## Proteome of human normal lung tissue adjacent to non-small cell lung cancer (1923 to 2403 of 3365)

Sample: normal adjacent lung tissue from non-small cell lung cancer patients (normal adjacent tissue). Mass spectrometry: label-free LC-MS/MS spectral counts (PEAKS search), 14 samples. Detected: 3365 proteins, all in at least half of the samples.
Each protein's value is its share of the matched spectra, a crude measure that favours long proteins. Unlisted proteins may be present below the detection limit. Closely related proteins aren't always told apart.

• TBCA  82 ppm, seen in 12 of 14
• MIA3  81 ppm, seen in 11 of 14
• ALDH1L2  81 ppm, seen in 11 of 14
• LXN  81 ppm, seen in 13 of 14
• ATP2B1  81 ppm, seen in 11 of 14
• SUOX  81 ppm, seen in 12 of 14
• EPX  81 ppm, seen in 10 of 14
• PRKRA  81 ppm, seen in 11 of 14
• HABP2  80 ppm, seen in 11 of 14
• SNX17  80 ppm, seen in 11 of 14
• FCN3  80 ppm
• CIRBP  80 ppm, seen in 13 of 14
• DNAJB1  80 ppm, seen in 11 of 14
• ARF5  80 ppm, seen in 13 of 14
• BST1  80 ppm, seen in 12 of 14
• DLG1  80 ppm, seen in 13 of 14
• CYP20A1  80 ppm, seen in 12 of 14
• BCLAF1  80 ppm, seen in 12 of 14
• NAA15  80 ppm, seen in 13 of 14
• CTSL  80 ppm, seen in 11 of 14
• SPART  80 ppm, seen in 11 of 14
• DIAPH2  79 ppm, seen in 13 of 14
• PDXDC1  79 ppm, seen in 9 of 14
• CASK  79 ppm, seen in 13 of 14
• CRLF3  79 ppm, seen in 11 of 14
• LMOD1  79 ppm
• H2AC20/H2AC18  79 ppm
• SMAP  79 ppm, seen in 12 of 14
• ELMO2  79 ppm
• UBE2L3  79 ppm, seen in 9 of 14
• PRKAR1A  79 ppm, seen in 11 of 14
• DKC1  79 ppm, seen in 12 of 14
• RAB5B  78 ppm
• ESAM  78 ppm, seen in 13 of 14
• BTF3L4  78 ppm, seen in 12 of 14
• CACNA2D2  78 ppm
• MBOAT7  78 ppm
• DOCK8  78 ppm, seen in 11 of 14
• TUBA1C  78 ppm, seen in 12 of 14
• ANKRD44  78 ppm, seen in 11 of 14
• VPS11  78 ppm, seen in 11 of 14
• NUDC  78 ppm, seen in 12 of 14
• SNRNP40  77 ppm, seen in 12 of 14
• ALDH18A1  77 ppm, seen in 10 of 14
• TCEA1  77 ppm, seen in 12 of 14
• RAB3GAP1  77 ppm, seen in 10 of 14
• H2AZ1/H2AZ2  77 ppm, seen in 12 of 14
• TOR1AIP2  77 ppm
• EIF5  77 ppm, seen in 11 of 14
• EPB41L5  77 ppm, seen in 12 of 14
• WDR44  77 ppm, seen in 12 of 14
• PTPN12  77 ppm, seen in 13 of 14
• RALY  76 ppm, seen in 12 of 14
• TRAPPC3  76 ppm, seen in 11 of 14
• HBQ1  76 ppm, seen in 8 of 14
• EIF5B  76 ppm, seen in 12 of 14
• VPS51  76 ppm, seen in 13 of 14
• RECK  76 ppm, seen in 13 of 14
• SHMT2  76 ppm, seen in 12 of 14
• RAB3GAP2  76 ppm, seen in 12 of 14
• MICAL1  76 ppm, seen in 10 of 14
• ASPN  76 ppm, seen in 12 of 14
• BACC1  76 ppm, seen in 12 of 14
• IDH3G  76 ppm, seen in 13 of 14
• DDX23  76 ppm, seen in 12 of 14
• CYGB  76 ppm, seen in 12 of 14
• PAPSS1  76 ppm, seen in 12 of 14
• CZIB  75 ppm, seen in 10 of 14
• JAK1  75 ppm, seen in 13 of 14
• ATP13A1  75 ppm, seen in 12 of 14
• MACROD1  75 ppm
• PPP3CA  75 ppm, seen in 9 of 14
• BLMH  75 ppm, seen in 10 of 14
• COPG2  75 ppm, seen in 12 of 14
• UMPS  75 ppm, seen in 12 of 14
• PACS1  75 ppm, seen in 13 of 14
• UBQLN1  75 ppm, seen in 11 of 14
• ANK2  74 ppm, seen in 13 of 14
• ABRACL  74 ppm, seen in 10 of 14
• TUBB1  74 ppm, seen in 12 of 14
• PRMT5  74 ppm, seen in 13 of 14
• VPS16  74 ppm, seen in 13 of 14
• CPNE2  74 ppm, seen in 11 of 14
• PPM1G  74 ppm
• PPP6R1  74 ppm
• NPEPL1  74 ppm, seen in 13 of 14
• FNDC3A  73 ppm, seen in 11 of 14
• SHMT1  73 ppm, seen in 12 of 14
• PFDN6  73 ppm, seen in 13 of 14
• COX5A  73 ppm, seen in 12 of 14
• SAA4  73 ppm, seen in 9 of 14
• OPTN  73 ppm
• MZB1  73 ppm, seen in 9 of 14
• PPP6C  73 ppm, seen in 11 of 14
• COASY  73 ppm, seen in 13 of 14
• RAB5A  73 ppm, seen in 13 of 14
• RPLP1  73 ppm, seen in 7 of 14
• SRM  73 ppm, seen in 9 of 14
• ACTR10  73 ppm, seen in 12 of 14
• VPS25  73 ppm, seen in 11 of 14
• WASHC4  73 ppm, seen in 13 of 14
• THEM6  72 ppm, seen in 12 of 14
• SH3GLB1  72 ppm, seen in 12 of 14
• PTGES3  72 ppm, seen in 9 of 14
• CELF2  72 ppm, seen in 12 of 14
• MTCH1  72 ppm, seen in 12 of 14
• OGA  72 ppm, seen in 13 of 14
• NOP58  72 ppm, seen in 12 of 14
• M6PR  72 ppm
• ANPEP  72 ppm, seen in 10 of 14
• SLC44A1  71 ppm
• ALOX5AP  71 ppm, seen in 9 of 14
• STX4  71 ppm, seen in 13 of 14
• BAX  71 ppm, seen in 9 of 14
• CYP51A1  71 ppm
• RPS13  71 ppm, seen in 9 of 14
• ENOPH1  71 ppm, seen in 10 of 14
• CDC42BPB  71 ppm, seen in 12 of 14
• PSMD9  71 ppm, seen in 11 of 14
• SMU1  71 ppm, seen in 12 of 14
• RCN2  71 ppm, seen in 8 of 14
• ISYNA1  71 ppm, seen in 12 of 14
• PAXX  71 ppm, seen in 12 of 14
• RAB35  71 ppm, seen in 12 of 14
• COPS8  70 ppm, seen in 9 of 14
• TMX4  70 ppm, seen in 11 of 14
• ACACA  70 ppm, seen in 11 of 14
• ITSN2  70 ppm, seen in 11 of 14
• ERH  70 ppm, seen in 10 of 14
• POLR2B  70 ppm, seen in 13 of 14
• PIK3R4  70 ppm, seen in 12 of 14
• TMEM205  70 ppm, seen in 10 of 14
• NTM  70 ppm, seen in 11 of 14
• CD74  70 ppm, seen in 10 of 14
• ACTL6A  70 ppm, seen in 11 of 14
• DARS2  70 ppm, seen in 12 of 14
• ATG3  70 ppm, seen in 12 of 14
• ITGA7  70 ppm, seen in 12 of 14
• MAGED2  70 ppm, seen in 13 of 14
• INPP5D  70 ppm, seen in 11 of 14
• AP3M1  70 ppm, seen in 10 of 14
• CPA3  70 ppm, seen in 12 of 14
• AHCYL2  69 ppm, seen in 11 of 14
• SYNE3  69 ppm
• NUDT5  69 ppm, seen in 12 of 14
• FAM114A2  69 ppm, seen in 13 of 14
• OXR1  69 ppm, seen in 13 of 14
• ASMTL  69 ppm, seen in 12 of 14
• RAB23  69 ppm, seen in 11 of 14
• LPCAT2  69 ppm, seen in 12 of 14
• FCGRT  69 ppm, seen in 12 of 14
• SEC24D  69 ppm, seen in 10 of 14
• RALB  69 ppm, seen in 13 of 14
• HNRNPLL  69 ppm, seen in 12 of 14
• ECI2  68 ppm, seen in 11 of 14
• KRT14  68 ppm, seen in 10 of 14
• SIRT2  68 ppm, seen in 10 of 14
• GMFB  68 ppm, seen in 11 of 14
• RPL18A  68 ppm, seen in 11 of 14
• SNRPD2  68 ppm, seen in 11 of 14
• THEMIS2  68 ppm, seen in 12 of 14
• PPP1R21  68 ppm, seen in 9 of 14
• TIMM50  68 ppm
• CALCRL  68 ppm, seen in 10 of 14
• GAK  68 ppm, seen in 13 of 14
• DPM1  68 ppm, seen in 13 of 14
• TBC1D2  68 ppm, seen in 12 of 14
• TUBB2B  67 ppm, seen in 7 of 14
• BTF3  67 ppm, seen in 11 of 14
• TMED4  67 ppm, seen in 11 of 14
• DDX42  67 ppm, seen in 13 of 14
• SH3GLB2  67 ppm, seen in 11 of 14
• ACTBL2  67 ppm, seen in 12 of 14
• CPOX  67 ppm, seen in 10 of 14
• SMARCA5  67 ppm, seen in 13 of 14
• RBBP9  67 ppm, seen in 8 of 14
• PCYT1A/PCYT1B  67 ppm, seen in 11 of 14
• RPL14  67 ppm, seen in 13 of 14
• EEFSEC  66 ppm, seen in 12 of 14
• PNPO  66 ppm, seen in 8 of 14
• PLXDC2  66 ppm, seen in 13 of 14
• VCPIP1  66 ppm
• ACOT2/ACOT1  66 ppm, seen in 7 of 14
• GABPA  66 ppm
• NUP205  66 ppm, seen in 12 of 14
• ERLEC1  66 ppm, seen in 12 of 14
• HNRNPAB  66 ppm
• CIAO1  66 ppm, seen in 9 of 14
• ARHGAP31  66 ppm, seen in 11 of 14
• THOP1  66 ppm, seen in 11 of 14
• RPS25  66 ppm
• GOLGA2  66 ppm
• SLMAP  65 ppm
• PTBP3  65 ppm, seen in 13 of 14
• SSC5D  65 ppm, seen in 11 of 14
• IGKV2-28/IGKV2-40/IGKV2D-40/…  65 ppm, seen in 11 of 14
• CD34  65 ppm, seen in 11 of 14
• RAB27A  65 ppm, seen in 13 of 14
• VAMP3  65 ppm, seen in 12 of 14
• COL4A2  65 ppm, seen in 13 of 14
• TTC1  65 ppm, seen in 9 of 14
• BIN2  65 ppm, seen in 11 of 14
• TMEM245  65 ppm, seen in 13 of 14
• UBXN4  65 ppm, seen in 12 of 14
• TMEM30A  64 ppm, seen in 11 of 14
• NEXN  64 ppm, seen in 12 of 14
• NUP153  64 ppm, seen in 13 of 14
• SMCHD1  64 ppm, seen in 13 of 14
• EXOC6B  64 ppm, seen in 11 of 14
• G3BP2  64 ppm, seen in 11 of 14
• ZW10  64 ppm, seen in 11 of 14
• STK10  64 ppm, seen in 13 of 14
• P4HA2  64 ppm, seen in 13 of 14
• ATP6V0A1  64 ppm, seen in 10 of 14
• LBR  64 ppm, seen in 10 of 14
• WBP2  64 ppm, seen in 9 of 14
• DOCK4  64 ppm, seen in 10 of 14
• EXOC3  64 ppm, seen in 11 of 14
• APOOL  63 ppm, seen in 13 of 14
• PRPF31  63 ppm, seen in 13 of 14
• UFD1  63 ppm, seen in 8 of 14
• RABGAP1  63 ppm
• CTSA  63 ppm, seen in 11 of 14
• OPLAH  63 ppm, seen in 11 of 14
• DDX21  63 ppm, seen in 10 of 14
• ATP6V1D  63 ppm, seen in 10 of 14
• OAS3  63 ppm, seen in 9 of 14
• FN3K  63 ppm, seen in 12 of 14
• USP47  63 ppm, seen in 11 of 14
• SNCG  63 ppm, seen in 10 of 14
• STMN1  63 ppm
• PTGES2  63 ppm, seen in 12 of 14
• SUN1  63 ppm, seen in 13 of 14
• RNF123  62 ppm, seen in 13 of 14
• PLOD3  62 ppm, seen in 8 of 14
• ANP32E  62 ppm, seen in 9 of 14
• DHRS1  62 ppm, seen in 10 of 14
• TBC1D24  62 ppm, seen in 13 of 14
• DENND4C  62 ppm, seen in 12 of 14
• PLRG1  62 ppm, seen in 10 of 14
• BZW1  62 ppm, seen in 11 of 14
• SMARCC2  62 ppm, seen in 12 of 14
• STX11  62 ppm, seen in 11 of 14
• MPDU1  62 ppm, seen in 13 of 14
• FAM162A  62 ppm, seen in 11 of 14
• ARMT1  62 ppm, seen in 9 of 14
• CLPTM1  61 ppm, seen in 10 of 14
• CERT1  61 ppm, seen in 11 of 14
• REEP5  61 ppm, seen in 9 of 14
• COL1A1  61 ppm, seen in 11 of 14
• PNPLA6  61 ppm
• PKN1  61 ppm, seen in 13 of 14
• VAMP2  61 ppm, seen in 9 of 14
• TBC1D15  61 ppm, seen in 12 of 14
• HRAS  61 ppm, seen in 9 of 14
• CRIP2  61 ppm, seen in 8 of 14
• XRN2  60 ppm, seen in 12 of 14
• ALG2  60 ppm, seen in 9 of 14
• EIF3H  60 ppm, seen in 12 of 14
• ELOC  60 ppm, seen in 8 of 14
• MTX1  60 ppm, seen in 12 of 14
• IDE  60 ppm, seen in 12 of 14
• CHMP5  60 ppm, seen in 13 of 14
• BAG5  60 ppm, seen in 13 of 14
• C1QC  60 ppm, seen in 13 of 14
• ATP5MK  60 ppm, seen in 9 of 14
• PARVB  60 ppm
• TM9SF4  60 ppm, seen in 11 of 14
• WDR77  60 ppm, seen in 10 of 14
• PBXIP1  60 ppm, seen in 11 of 14
• KCNAB2  60 ppm, seen in 11 of 14
• LIPA  60 ppm, seen in 7 of 14
• PLPP3  60 ppm, seen in 12 of 14
• VPS26C  60 ppm, seen in 11 of 14
• GM2A  60 ppm, seen in 11 of 14
• CMBL  60 ppm, seen in 13 of 14
• PALM  59 ppm, seen in 12 of 14
• PFDN5  59 ppm, seen in 12 of 14
• HDAC1  59 ppm, seen in 9 of 14
• SLC35A4  59 ppm, seen in 10 of 14
• TXNDC12  59 ppm, seen in 8 of 14
• ITGAX  59 ppm, seen in 10 of 14
• PSMB6  59 ppm, seen in 10 of 14
• NUP85  59 ppm, seen in 13 of 14
• CTPS1  59 ppm, seen in 11 of 14
• NT5DC1  59 ppm, seen in 11 of 14
• PABPC4  58 ppm, seen in 12 of 14
• RDH14  58 ppm, seen in 12 of 14
• ZMPSTE24  58 ppm, seen in 12 of 14
• CTSS  58 ppm, seen in 12 of 14
• YBX1  58 ppm
• TRA2A  58 ppm, seen in 12 of 14
• PTGFRN  58 ppm, seen in 10 of 14
• NUP210  58 ppm, seen in 11 of 14
• B2M  58 ppm, seen in 8 of 14
• ARID1A  58 ppm
• PCYT2  58 ppm, seen in 10 of 14
• MOB1B/MOB1A  58 ppm, seen in 11 of 14
• SLC27A1  58 ppm, seen in 12 of 14
• LSAMP  58 ppm, seen in 11 of 14
• EMD  57 ppm, seen in 10 of 14
• ACSS1  57 ppm, seen in 10 of 14
• CAMK2G  57 ppm, seen in 12 of 14
• THY1  57 ppm, seen in 8 of 14
• LNPK  57 ppm, seen in 12 of 14
• SCAMP2  57 ppm, seen in 8 of 14
• VPS18  57 ppm, seen in 12 of 14
• MYO1D  57 ppm, seen in 12 of 14
• H1-2  57 ppm, seen in 7 of 14
• STRN3  57 ppm, seen in 12 of 14
• BCKDHB  57 ppm, seen in 10 of 14
• KLC4  57 ppm, seen in 13 of 14
• CMPK2  57 ppm, seen in 12 of 14
• SPCS2  56 ppm, seen in 12 of 14
• EDF1  56 ppm, seen in 13 of 14
• NAGA  56 ppm, seen in 10 of 14
• SRSF11  56 ppm, seen in 12 of 14
• PCDH1  56 ppm, seen in 12 of 14
• KIAA1217  56 ppm, seen in 12 of 14
• TAOK3  56 ppm, seen in 13 of 14
• SFTPC  56 ppm, seen in 13 of 14
• IKBKG  56 ppm
• ATP2C1  56 ppm, seen in 13 of 14
• BABAM1  56 ppm
• EIF3K  56 ppm, seen in 10 of 14
• PSMB10  56 ppm, seen in 12 of 14
• NUBP1  56 ppm, seen in 12 of 14
• VKORC1L1  55 ppm, seen in 13 of 14
• EFNB1  55 ppm, seen in 13 of 14
• EIF1  55 ppm, seen in 10 of 14
• ODR4  55 ppm, seen in 13 of 14
• SNRPB/SNRPN  55 ppm, seen in 11 of 14
• NUP133  55 ppm, seen in 9 of 14
• GBP4  55 ppm, seen in 12 of 14
• GMPR2  55 ppm, seen in 11 of 14
• NQO2  55 ppm, seen in 9 of 14
• ASRGL1  55 ppm, seen in 12 of 14
• GGH  55 ppm, seen in 9 of 14
• NCBP1  55 ppm, seen in 9 of 14
• PRKACB  55 ppm, seen in 12 of 14
• SH3GL1  55 ppm, seen in 12 of 14
• SHPK  55 ppm, seen in 9 of 14
• GSK3B  54 ppm, seen in 13 of 14
• RPL18  54 ppm, seen in 10 of 14
• PARP10  54 ppm, seen in 13 of 14
• PEX14  54 ppm
• MYBBP1A  54 ppm, seen in 9 of 14
• OAT  54 ppm, seen in 10 of 14
• PPP6R3  54 ppm, seen in 10 of 14
• SEC61A1  54 ppm
• TBK1  54 ppm, seen in 13 of 14
• SIN3A  54 ppm, seen in 13 of 14
• HDGFL2  53 ppm, seen in 12 of 14
• FNBP1  53 ppm, seen in 12 of 14
• PTPRA  53 ppm, seen in 13 of 14
• PARP9  53 ppm, seen in 10 of 14
• NUBP2  53 ppm, seen in 11 of 14
• RPL22  53 ppm, seen in 11 of 14
• UBXN6  53 ppm, seen in 9 of 14
• BTN3A3/BTN3A1/BTN3A2  53 ppm, seen in 11 of 14
• SLC34A2  53 ppm, seen in 12 of 14
• HGS  53 ppm, seen in 12 of 14
• CAPS  53 ppm, seen in 9 of 14
• EDC4  53 ppm, seen in 10 of 14
• TP53BP1  53 ppm, seen in 11 of 14
• PREB  53 ppm, seen in 10 of 14
• GRK2  53 ppm, seen in 11 of 14
• RPL8  53 ppm, seen in 12 of 14
• PIEZO1  53 ppm, seen in 12 of 14
• TRAM1  53 ppm, seen in 11 of 14
• IFI30  53 ppm, seen in 10 of 14
• PLVAP  53 ppm, seen in 11 of 14
• COMMD10  53 ppm, seen in 12 of 14
• SPECC1L  53 ppm, seen in 13 of 14
• RHOT2  52 ppm, seen in 10 of 14
• EHHADH  52 ppm, seen in 11 of 14
• MYO18A  52 ppm, seen in 10 of 14
• CLASP2  52 ppm, seen in 10 of 14
• EPN2  52 ppm, seen in 11 of 14
• OGT  52 ppm, seen in 12 of 14
• HM13  52 ppm, seen in 11 of 14
• MYO1G  52 ppm, seen in 9 of 14
• LGMN  52 ppm, seen in 9 of 14
• CTPS2  52 ppm, seen in 10 of 14
• ABHD12  52 ppm, seen in 10 of 14
• BAIAP2  52 ppm, seen in 11 of 14
• COPZ1  52 ppm, seen in 9 of 14
• TUBB4A  52 ppm, seen in 10 of 14
• CPSF6  52 ppm, seen in 10 of 14
• CUTA  52 ppm, seen in 9 of 14
• TOP1  52 ppm, seen in 13 of 14
• HLA-F  52 ppm, seen in 10 of 14
• MRPL12  52 ppm, seen in 13 of 14
• ARRB2  52 ppm, seen in 12 of 14
• TSNAX  52 ppm, seen in 8 of 14
• SORBS2  51 ppm
• IFI35  51 ppm, seen in 11 of 14
• GPRC5A  51 ppm, seen in 8 of 14
• IGHD  51 ppm, seen in 10 of 14
• VPS36  51 ppm, seen in 11 of 14
• NXN  51 ppm
• ARPC5L  51 ppm, seen in 11 of 14
• EIF2B4  51 ppm, seen in 10 of 14
• TCOF1  51 ppm, seen in 12 of 14
• RAB12  51 ppm, seen in 12 of 14
• PIR  51 ppm, seen in 10 of 14
• TBC1D9B  51 ppm, seen in 11 of 14
• RELA  51 ppm, seen in 9 of 14
• FMOD  51 ppm, seen in 11 of 14
• PUDP  51 ppm, seen in 8 of 14
• SAR1B  51 ppm, seen in 12 of 14
• SSBP1  51 ppm, seen in 13 of 14
• P4HA1  50 ppm, seen in 11 of 14
• TNPO2  50 ppm, seen in 11 of 14
• HCLS1  50 ppm, seen in 9 of 14
• NFKB2  50 ppm, seen in 11 of 14
• DTYMK  50 ppm, seen in 12 of 14
• BOLA2  50 ppm, seen in 9 of 14
• PMPCA  50 ppm, seen in 10 of 14
• CUL4A  50 ppm, seen in 13 of 14
• NSDHL  50 ppm, seen in 10 of 14
• PANK4  50 ppm, seen in 12 of 14
• SOD1  50 ppm, seen in 8 of 14
• SCAMP1  50 ppm, seen in 11 of 14
• EEF1E1  50 ppm, seen in 10 of 14
• SRRM1  49 ppm, seen in 12 of 14
• LPXN  49 ppm, seen in 9 of 14
• CSRP2  49 ppm, seen in 10 of 14
• CC2D1A  49 ppm, seen in 13 of 14
• FEN1  49 ppm, seen in 11 of 14
• ATP11A  49 ppm, seen in 12 of 14
• FUCA1  49 ppm, seen in 9 of 14
• APPL2  49 ppm, seen in 12 of 14
• PDE5A  49 ppm, seen in 11 of 14
• CHMP4B  49 ppm, seen in 12 of 14
• GLYR1  49 ppm, seen in 11 of 14
• RIPOR1  49 ppm, seen in 10 of 14
• MAP1A  49 ppm, seen in 12 of 14
• ACAP2  49 ppm, seen in 9 of 14
• DPP9  49 ppm, seen in 13 of 14
• TSTD1  49 ppm, seen in 9 of 14
• RAVER1  49 ppm, seen in 11 of 14
• ITPR2  49 ppm, seen in 11 of 14
• DAB2  49 ppm, seen in 10 of 14
• SCRN2  49 ppm, seen in 9 of 14
• TSG101  49 ppm
• NUP160  49 ppm, seen in 11 of 14
• TMED5  49 ppm, seen in 9 of 14
• MGST1  49 ppm, seen in 8 of 14
• NQO1  48 ppm, seen in 12 of 14
• PACSIN3  48 ppm, seen in 9 of 14
• NID2  48 ppm, seen in 9 of 14
• USP39  48 ppm, seen in 11 of 14
• POFUT1  48 ppm, seen in 11 of 14
• SEC16A  48 ppm, seen in 10 of 14
• TECR  48 ppm, seen in 11 of 14
• SELENOF  48 ppm
• RPL23A  48 ppm, seen in 11 of 14
• NBAS  48 ppm, seen in 10 of 14
• WNK1  48 ppm, seen in 9 of 14
• ERLIN1  48 ppm, seen in 11 of 14
• DDX60  48 ppm, seen in 10 of 14
• NR3C1  48 ppm
• PPP4C  48 ppm, seen in 12 of 14
• CD99  48 ppm, seen in 10 of 14
• AHNAK2  48 ppm, seen in 12 of 14
• CAP2  47 ppm, seen in 11 of 14
• CTTNBP2NL  47 ppm, seen in 11 of 14
• NAA10  47 ppm, seen in 10 of 14
• PROCR  47 ppm, seen in 10 of 14
• LACTB2  47 ppm, seen in 7 of 14
• APOO  47 ppm, seen in 12 of 14
• HLA-DQA1  47 ppm, seen in 10 of 14
• MYCBP2  47 ppm, seen in 12 of 14
• PYCR3  47 ppm, seen in 9 of 14
• MRPS22  47 ppm, seen in 10 of 14
• VPS33A  47 ppm, seen in 10 of 14
• UFM1  47 ppm, seen in 7 of 14
• DTNA  47 ppm, seen in 11 of 14
• GOLGA3  47 ppm, seen in 10 of 14
• SORT1  47 ppm, seen in 12 of 14